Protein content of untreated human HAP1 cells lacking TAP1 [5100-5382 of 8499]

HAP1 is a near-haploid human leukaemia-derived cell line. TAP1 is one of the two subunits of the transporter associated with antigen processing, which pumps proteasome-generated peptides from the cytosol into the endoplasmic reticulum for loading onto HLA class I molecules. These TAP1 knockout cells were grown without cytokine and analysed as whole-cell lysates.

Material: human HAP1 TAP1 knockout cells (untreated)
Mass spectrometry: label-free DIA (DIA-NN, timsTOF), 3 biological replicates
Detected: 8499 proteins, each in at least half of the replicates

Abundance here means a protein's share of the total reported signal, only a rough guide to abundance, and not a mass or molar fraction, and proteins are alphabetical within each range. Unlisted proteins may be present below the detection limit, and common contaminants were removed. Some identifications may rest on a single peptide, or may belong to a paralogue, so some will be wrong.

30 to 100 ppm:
ANKRD52, Serine/threonine-protein phosphatase 6 regulatory ankyrin repeat subunit C
CHDH, Choline dehydrogenase, mitochondrial
CTCF, Transcriptional repressor CTCF
DNAJB6, DnaJ homolog subfamily B member 6
DNAJC30, DnaJ homolog subfamily C member 30, mitochondrial
GPAM, Glycerol-3-phosphate acyltransferase 1, mitochondrial
ISCA1, Iron-sulfur cluster assembly 1 homolog, mitochondrial
PIGG, GPI ethanolamine phosphate transferase 2, catalytic subunit
PIKFYVE, 1-phosphatidylinositol 3-phosphate 5-kinase
PPFIBP1, Liprin-beta-1
PPP2R2D, Serine/threonine-protein phosphatase 2A 55 kDa regulatory subunit B delta isoform
PWWP2A, PWWP domain-containing protein 2A
SMG5, Nonsense-mediated mRNA decay factor SMG5
SPATA20, Spermatogenesis-associated protein 20
TMEM242, Transmembrane protein 242
USP40, Ubiquitin carboxyl-terminal hydrolase 40

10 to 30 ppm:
ABCC5, ATP-binding cassette sub-family C member 5
ACAD8, Isobutyryl-CoA dehydrogenase, mitochondrial
ADGRE5, Adhesion G protein-coupled receptor E5
AGTPBP1, Cytosolic carboxypeptidase 1
AIG1, Androgen-induced gene 1 protein
ALKBH2, DNA oxidative demethylase ALKBH2
ANAPC10, Anaphase-promoting complex subunit 10
ANKRD16, Ankyrin repeat domain-containing protein 16
ANKRD40, Ankyrin repeat domain-containing protein 40
APLP2, Amyloid beta precursor like protein 2
ARHGAP19, Rho GTPase-activating protein 19
ARHGAP21, Rho GTPase-activating protein 21
ARHGEF26, Rho guanine nucleotide exchange factor 26
ARMC5, Armadillo repeat-containing protein 5
ASB6, Ankyrin repeat and SOCS box protein 6
ASMTL, Probable bifunctional dTTP/UTP pyrophosphatase/methyltransferase protein
ATAT1, Alpha-tubulin N-acetyltransferase 1
ATP6V1F, V-type proton ATPase subunit F
ATP7A, Copper-transporting ATPase 1
BAK1, Bcl-2 homologous antagonist/killer
BICD1, Protein bicaudal D homolog 1
BICRA, BRD4-interacting chromatin-remodeling complex-associated protein
BRCA1, Breast cancer type 1 susceptibility protein
BRIP1, Fanconi anemia group J protein
BRMS1, Breast cancer metastasis-suppressor 1
BRWD3, Bromodomain and WD repeat-containing protein 3
BTN2A1, Butyrophilin subfamily 2 member A1
CAPN5, Calpain-5
CARMIL2, Capping protein, Arp2/3 and myosin-I linker protein 2
CC2D1B, Coiled-coil and C2 domain-containing protein 1B
CCDC61, Centrosomal protein CCDC61
CCDC93, Coiled-coil domain-containing protein 93
CD151, CD151 antigen
CD81, CD81 antigen
CDH6, Cadherin-6
CHCHD5, Coiled-coil-helix-coiled-coil-helix domain-containing protein 5
CKS2, Cyclin-dependent kinases regulatory subunit 2
CLASRP, CLK4-associating serine/arginine rich protein
CLCN3, H(+)/Cl(-) exchange transporter 3
CLGN, Calmegin
CMPK2, UMP-CMP kinase 2, mitochondrial
CORO2A, Coronin-2A
COX18, Cytochrome c oxidase assembly protein COX18, mitochondrial
COX19, Cytochrome c oxidase assembly protein COX19
COX7A2L, Cytochrome c oxidase subunit 7A2-like, mitochondrial
CTDNEP1, CTD nuclear envelope phosphatase 1
CYSTM1, Cysteine-rich and transmembrane domain-containing protein 1
D2HGDH, D-2-hydroxyglutarate dehydrogenase, mitochondrial
DAXX, Death domain-associated protein 6
DCAF10, DDB1- and CUL4-associated factor 10
DCAF11, DDB1- and CUL4-associated factor 11
DCAF6, DDB1- and CUL4-associated factor 6
DDRGK1, DDRGK domain-containing protein 1
DDX55, ATP-dependent RNA helicase DDX55
DGKZ, Diacylglycerol kinase zeta
DIRAS1, GTP-binding protein Di-Ras1
DNAJB2, DnaJ homolog subfamily B member 2
DOCK11, Dedicator of cytokinesis protein 11
DUS1L, tRNA-dihydrouridine(16/17) synthase [NAD(P)(+)]-like
DVL3, Segment polarity protein dishevelled homolog DVL-3
DYNLT1, Dynein light chain Tctex-type 1
ECE1, Endothelin-converting enzyme 1
EIF4ENIF1, Eukaryotic translation initiation factor 4E transporter
ELP6, Elongator complex protein 6
EMILIN3, EMILIN-3
ENDOD1, Endonuclease domain-containing 1 protein
EPAS1, Endothelial PAS domain-containing protein 1
EPHA4, Ephrin type-A receptor 4
EPN2, Epsin-2
ESPL1, Separin
EXT2, Exostosin-2
FAM117B, Protein FAM117B
FAM76B, Protein FAM76B
FBXL6, F-box/LRR-repeat protein 6
FBXO2, F-box only protein 2
FBXO38, F-box only protein 38
FBXO4, F-box only protein 4
FBXO9, F-box only protein 9
FEM1B, Protein fem-1 homolog B
FNBP1L, Formin-binding protein 1-like
GFER, FAD-linked sulfhydryl oxidase ALR
GIT2, ARF GTPase-activating protein GIT2
GOLGA1, Golgin subfamily A member 1
GOSR2, Golgi SNAP receptor complex member 2
GRN, Progranulin
GSKIP, GSK3B-interacting protein
GTPBP10, GTP-binding protein 10
HEATR5A, HEAT repeat-containing protein 5A
HIF1AN, Hypoxia-inducible factor 1-alpha inhibitor
HIGD1A, HIG1 domain family member 1A, mitochondrial
HOXB4, Homeobox protein Hox-B4
IBTK, Inhibitor of Bruton tyrosine kinase
ING3, Inhibitor of growth protein 3
INO80C, INO80 complex subunit C
KANK1, KN motif and ankyrin repeat domain-containing protein 1
KBTBD11, Kelch repeat and BTB domain-containing protein 11
KCTD3, BTB/POZ domain-containing protein KCTD3
KDM4B, Lysine-specific demethylase 4B
KIFAP3, Kinesin-associated protein 3
KLC3, Kinesin light chain 3
L3MBTL2, Lethal(3)malignant brain tumor-like protein 2
L3MBTL3, Lethal(3)malignant brain tumor-like protein 3
LAGE3, EKC/KEOPS complex subunit LAGE3
LAMA5, Laminin subunit alpha-5
LAMB2, Laminin subunit beta-2
LBH, Protein LBH
LIPA, Lysosomal acid lipase/cholesteryl ester hydrolase
LIPE, Hormone-sensitive lipase
LPCAT3, Lysophospholipid acyltransferase 5
LRRC8A, Volume-regulated anion channel subunit LRRC8A
MAN1B1, Endoplasmic reticulum mannosyl-oligosaccharide 1,2-alpha-mannosidase
MAP2K6, Dual specificity mitogen-activated protein kinase kinase 6
MAP3K3, Mitogen-activated protein kinase kinase kinase 3
MAP4K2, Mitogen-activated protein kinase kinase kinase kinase 2
MAP4K3, Mitogen-activated protein kinase kinase kinase kinase 3
MAPK9, Mitogen-activated protein kinase 9
MAPKAPK2, MAP kinase-activated protein kinase 2
MARF1, Meiosis regulator and mRNA stability factor 1
MAU2, MAU2 chromatid cohesion factor homolog
MCRIP1, Mapk-regulated corepressor-interacting protein 1
MCUB, Calcium uniporter regulatory subunit MCUb, mitochondrial
MDP1, Magnesium-dependent phosphatase 1
MEAK7, MTOR-associated protein MEAK7
MED29, Mediator of RNA polymerase II transcription subunit 29
MED8, Mediator of RNA polymerase II transcription subunit 8
MET, Hepatocyte growth factor receptor
METTL26, Methyltransferase-like 26
MFN1, Mitofusin-1
MGST3, Glutathione S-transferase 3, mitochondrial
MICALL1, MICAL-like protein 1
MID1, E3 ubiquitin-protein ligase Midline-1
MIS18BP1, Mis18-binding protein 1
MOCS3, Adenylyltransferase and sulfurtransferase MOCS3
MRFAP1, MORF4 family-associated protein 1
MRPL35, Large ribosomal subunit protein bL35m
MSRB2, Methionine-R-sulfoxide reductase B2, mitochondrial
MSX2, Homeobox protein MSX-2
MTMR14, Phosphatidylinositol-3,5-bisphosphate 3-phosphatase MTMR14
MUL1, Mitochondrial ubiquitin ligase activator of NFKB 1
MUTYH, Adenine DNA glycosylase
MYO19, Unconventional myosin-XIX
MYO9A, Unconventional myosin-IXa
MZT2A, Mitotic-spindle organizing protein 2A
NCOA6, Nuclear receptor coactivator 6
NCR3LG1, Natural cytotoxicity triggering receptor 3 ligand 1
NDUFA11, NADH dehydrogenase [ubiquinone] 1 alpha subcomplex subunit 11
NDUFC2, NADH dehydrogenase [ubiquinone] 1 subunit C2
NET1, Neuroepithelial cell-transforming gene 1 protein
NHSL3, NHS-like protein 3
NISCH, Nischarin
NPTX1, Neuronal pentraxin-1
NR2F1, COUP transcription factor 1
NSRP1, Nuclear speckle splicing regulatory protein 1
NUB1, NEDD8 ultimate buster 1
NUBPL, Iron-sulfur cluster transfer protein NUBPL
NUDT4, Diphosphoinositol polyphosphate phosphohydrolase 2
OSBPL1A, Oxysterol-binding protein-related protein 1
OXNAD1, Oxidoreductase NAD-binding domain-containing protein 1
PALS1, Protein PALS1
PARP12, Protein mono-ADP-ribosyltransferase PARP12
PARP9, Protein mono-ADP-ribosyltransferase PARP9
PDRG1, p53 and DNA damage-regulated protein 1
PEDS1, Plasmanylethanolamine desaturase 1
PHF10, PHD finger protein 10
PHF23, PHD finger protein 23
PHKG2, Phosphorylase b kinase gamma catalytic chain, liver/testis isoform
PI4K2B, Phosphatidylinositol 4-kinase type 2-beta
PIAS4, E3 SUMO-protein ligase PIAS4
PIGO, GPI ethanolamine phosphate transferase 3, catalytic subunit
PIGW, Glucosaminyl-phosphatidylinositol-acyltransferase PIGW
PIP4K2A, Phosphatidylinositol 5-phosphate 4-kinase type-2 alpha
PJA2, E3 ubiquitin-protein ligase Praja-2
PLEKHG4, Puratrophin-1
POMGNT2, Protein O-linked-mannose beta-1,4-N-acetylglucosaminyltransferase 2
POMK, Protein O-mannose kinase
PPP1R14A, Protein phosphatase 1 regulatory subunit 14A
PRMT9, Protein arginine N-methyltransferase 9
PROSER2, Proline and serine-rich protein 2
PRXL2A, Peroxiredoxin-like 2A
PSMG4, Proteasome assembly chaperone 4
PTPN13, Tyrosine-protein phosphatase non-receptor type 13
PTPRA, Receptor-type tyrosine-protein phosphatase alpha
PTTG1, Securin
R3HDM1, R3H domain-containing protein 1
RABEP2, Rab GTPase-binding effector protein 2
RADX, RPA-related protein RADX
RALBP1, RalA-binding protein 1
RANGRF, Ran guanine nucleotide release factor
RBIS, Ribosomal biogenesis factor
RBM33, RNA-binding protein 33
RCHY1, RING finger and CHY zinc finger domain-containing protein 1
RDH10, Retinol dehydrogenase 10
RECQL5, ATP-dependent DNA helicase Q5
RERE, Arginine-glutamic acid dipeptide repeats protein
RIOK3, Serine/threonine-protein kinase RIO3
RNF121, E3 ubiquitin ligase RNF121
RNF123, E3 ubiquitin-protein ligase RNF123
RNF34, E3 ubiquitin-protein ligase RNF34
RNF5, E3 ubiquitin-protein ligase RNF5
RPS6KB1, Ribosomal protein S6 kinase beta-1
SALL2, Sal-like protein 2
SALL3, Sal-like protein 3
SCFD2, Sec1 family domain-containing protein 2
SDR39U1, Epimerase family protein SDR39U1
SELENOK, Selenoprotein K
SELENON, Selenoprotein N
SELENOS, Selenoprotein S
SELENOT, Thioredoxin reductase-like selenoprotein T
SELENOW, Selenoprotein W
SENP2, Sentrin-specific protease 2
SGTB, Small glutamine-rich tetratricopeptide repeat-containing protein beta
SINHCAF, SIN3-HDAC complex-associated factor
SIPA1L1, Signal-induced proliferation-associated 1-like protein 1
SKI, Ski oncogene
SLC12A4, Solute carrier family 12 member 4
SMG9, Nonsense-mediated mRNA decay factor SMG9
SNCB, Beta-synuclein
SNIP1, Smad nuclear-interacting protein 1
SNX30, Sorting nexin-30
SPATS2L, SPATS2-like protein
SPIRE1, Protein spire homolog 1
SSBP3, Single-stranded DNA-binding protein 3
SSH2, Protein phosphatase Slingshot homolog 2
SSNA1, Microtubule nucleation factor SSNA1
STX4, Syntaxin-4
STX6, Syntaxin-6
SUV39H2, Histone-lysine N-methyltransferase SUV39H2
TAF12, Transcription initiation factor TFIID subunit 12
TAOK2, Serine/threonine-protein kinase TAO2
TAPT1, Transmembrane anterior posterior transformation protein 1 homolog
TBC1D24, TBC1 domain family member 24
TDRD7, Tudor domain-containing protein 7
TECPR1, Tectonin beta-propeller repeat-containing protein 1
TEFM, Transcription elongation factor, mitochondrial
TENT4B, Terminal nucleotidyltransferase 4B
TJAP1, Tight junction-associated protein 1
TM7SF3, Transmembrane 7 superfamily member 3
TMBIM6, Bax inhibitor 1
TMEM223, Transmembrane protein 223
TMEM260, Protein O-mannosyl-transferase TMEM260
TPBG, Trophoblast glycoprotein
TRAPPC5, Trafficking protein particle complex subunit 5
TRAPPC6B, Trafficking protein particle complex subunit 6B
TRDMT1, tRNA (cytosine(38)-C(5))-methyltransferase
TRIM47, E3 ubiquitin-protein ligase TRIM47
TRIM58, E3 ubiquitin-protein ligase TRIM58
TRIQK, Triple QxxK/R motif-containing protein
TRMT11, tRNA (guanine(10)-N(2))-methyltransferase TRMT11
TSC22D2, TSC22 domain family protein 2
TSPAN13, Tetraspanin-13
TTC7B, Tetratricopeptide repeat protein 7B
TYW1, S-adenosyl-L-methionine-dependent tRNA 4-demethylwyosine synthase TYW1
UBE2L6, Ubiquitin/ISG15-conjugating enzyme E2 L6
UBP1, Upstream-binding protein 1
UBR3, E3 ubiquitin-protein ligase UBR3
VPS13A, Intermembrane lipid transfer protein VPS13A
WAC, WW domain-containing adapter protein with coiled-coil
WDFY3, WD repeat and FYVE domain-containing protein 3
WDR59, GATOR2 complex protein WDR59
YAP1, Transcriptional coactivator YAP1
ZBTB5, Zinc finger and BTB domain-containing protein 5
ZC3H8, Zinc finger CCCH domain-containing protein 8
ZFAND1, AN1-type zinc finger protein 1
ZFHX3, Zinc finger homeobox protein 3
ZNF219, Zinc finger protein 219
ZNF536, Zinc finger protein 536
ZNHIT2, Zinc finger HIT domain-containing protein 2